# Calbindin (CALB1) in Macaca fascicularis [G7PC68]

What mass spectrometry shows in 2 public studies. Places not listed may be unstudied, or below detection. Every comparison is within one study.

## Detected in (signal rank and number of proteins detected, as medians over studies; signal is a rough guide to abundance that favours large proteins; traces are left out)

cerebral cortex: rank 1000 of 5300 (1 study)
spinal cord: rank 1300 of 5200 (1 study)

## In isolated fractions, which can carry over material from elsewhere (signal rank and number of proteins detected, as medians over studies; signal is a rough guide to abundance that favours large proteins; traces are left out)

cerebral cortex, synaptosomes: rank 1600 of 7900 (1 study)